== Proteins co-purifying with FLAG-tagged full-length MAGOH from human HEK-293 cells ==

MAGOH is a core component of the exon junction complex, which is deposited on spliced mRNA just upstream of exon–exon junctions together with RBM8A (Y14) and EIF4A3. It influences mRNA export, translation and nonsense-mediated decay. Here, FLAG-tagged full-length human MAGOH was overexpressed in HEK-293 cells and pulled down with anti-FLAG magnetic beads. Co-purifying proteins were compared by label-free mass spectrometry against anti-FLAG pull-downs from control cells without the MAGOH bait.

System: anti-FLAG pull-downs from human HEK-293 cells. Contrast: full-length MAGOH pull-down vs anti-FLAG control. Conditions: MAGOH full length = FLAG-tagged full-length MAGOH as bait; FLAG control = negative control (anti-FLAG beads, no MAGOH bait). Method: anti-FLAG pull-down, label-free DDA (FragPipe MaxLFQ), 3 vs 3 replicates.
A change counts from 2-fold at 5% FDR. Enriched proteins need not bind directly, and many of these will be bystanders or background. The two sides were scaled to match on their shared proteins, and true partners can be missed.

Of 679 proteins tested, 140 were enriched.

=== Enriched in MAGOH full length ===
symbol	factor	replicates agreeing
MAGOH	1500-fold	3/3
PYM1	51-fold	3/3
EIF4A3	12-fold	3/3
SRSF6	6.7-fold	3/3
RPL4	6.3-fold	3/3
PABPN1	5.4-fold	3/3
DNAJA1	5.4-fold	3/3
TUBA1A	4.9-fold	3/3
DDX39B	4.9-fold	3/3
DNAJA2	4.4-fold	3/3
TUBB3	4.3-fold	3/3
TUBB	4.3-fold	3/3
HACD3	4.2-fold	3/3
MATR3	4.2-fold	3/3
RPS9	4.2-fold	3/3
RPS2	4.1-fold	3/3
RPL6	4.1-fold	3/3
SRSF3	4-fold	3/3
RPL19	3.9-fold	3/3
TUBB4B	3.9-fold	3/3
RPL13	3.8-fold	3/3
CAD	3.7-fold	3/3
RPL29	3.7-fold	3/3
H1-10	3.6-fold	3/3
SRSF1	3.5-fold	3/3
AIFM1	3.5-fold	3/3
TUBA4A	3.5-fold	3/3
TUBB4A	3.4-fold	3/3
RCN2	3.4-fold	3/3
PHGDH	3.4-fold	3/3
TUBB2A	3.2-fold	3/3
IRS4	3.2-fold	3/3
RPL3	3.1-fold	3/3
RPL31	3.1-fold	3/3
RPS6	2.9-fold	3/3
RPL7	2.9-fold	3/3
RPSA	2.9-fold	3/3
SRSF9	2.9-fold	3/3
PRPF19	2.8-fold	3/3
HNRNPF	2.7-fold	3/3
PABPC1	2.7-fold	3/3
RPS4X	2.7-fold	3/3
CDK1	2.7-fold	3/3
PCNA	2.7-fold	3/3
IGF2BP1	2.7-fold	3/3
RPL7A	2.7-fold	3/3
RPL27A	2.6-fold	3/3
RPS28	2.5-fold	3/3
SSR1	2.5-fold	3/3
RCN1	2.5-fold	3/3
RPL18A	2.5-fold	2/2
RPS24	2.5-fold	3/3
TOP1	2.5-fold	3/3
DDX17	2.5-fold	3/3
YBX1	2.5-fold	3/3
RPL11	2.4-fold	3/3
DDX21	2.4-fold	3/3
UBB	2.3-fold	3/3
CALU	2.3-fold	3/3
RPS14	2.3-fold	3/3
HSP90AB1	2.2-fold	3/3
PRKDC	2.2-fold	3/3
ATP5F1C	2.2-fold	3/3
RPS26	2.2-fold	3/3
RPS15A	2.2-fold	3/3
RPL27	2.2-fold	3/3
RPLP0	2.2-fold	3/3
YBX3	2.2-fold	2/2
RPS15	2.2-fold	3/3
RPL9	2.2-fold	3/3
RPS16	2.1-fold	3/3
RPS20	2.1-fold	3/3
RPS12	2.1-fold	3/3
RPS8	2.1-fold	3/3
HNRNPC	2.1-fold	3/3
RPS13	2.1-fold	3/3
ATP5F1A	2.1-fold	3/3
RPL35A	2.1-fold	3/3
RPL10	2.1-fold	3/3
RPS18	2-fold	3/3
RPS19	2-fold	3/3

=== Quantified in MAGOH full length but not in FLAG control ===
gene name	replicates detected
RNPS1	3/3
THOC7	3/3
ALKBH5	3/3
DLAT	3/3
PDHB	3/3
PNN	3/3
SLC25A11	3/3
AHSA1	3/3
SLC25A13	3/3
SLC25A10	3/3
ESYT2	3/3
SLC25A4	3/3
SLC25A1	3/3
DFFA	3/3
RPL15	3/3
MCM4	3/3
YME1L1	3/3
HNRNPUL2	3/3
TUBB6	3/3
SLC16A1	3/3
PDHA1	3/3
TIMM50	3/3
TUBAL3	3/3
GCN1	3/3
RANBP2	3/3
YTHDF2	3/3
HUWE1	3/3
PPP1CC	3/3
ATP1A1	3/3
MAGOHB	3/3
CHTOP	3/3
DFFB	3/3
PABPC4	3/3
ACIN1	3/3
THOC2	3/3
ATP2A2	3/3
CASC3	3/3
QPCTL	3/3
MOV10	3/3
PFKP	3/3
PGAM5	3/3
UPF3B	3/3
C19orf47	3/3
RPL32	3/3
SLC25A22	3/3
AKAP8L	3/3
MAIP1	3/3
NCBP1	3/3
SRSF10	3/3
NCBP3	3/3
CLINT1	3/3
FAF2	3/3
CACNA2D2	3/3
SCD	3/3
TIMM23	3/3
NXF1	3/3
ALG1	3/3
NUP93	3/3
CDIPT	3/3

The bait co-purifies with the exon junction complex core protein EIF4A3 and with PYM1, which binds MAGOH–Y14 to disassemble the complex. It also brings down the peripheral factors RNPS1 and pinin, mRNA export factors DDX39B and THOC7, and several SR splicing proteins. Mitochondrial carriers of the SLC25 family, tubulins and ribosomal proteins are also enriched; these often stick to beads or overexpressed baits and may not be specific partners.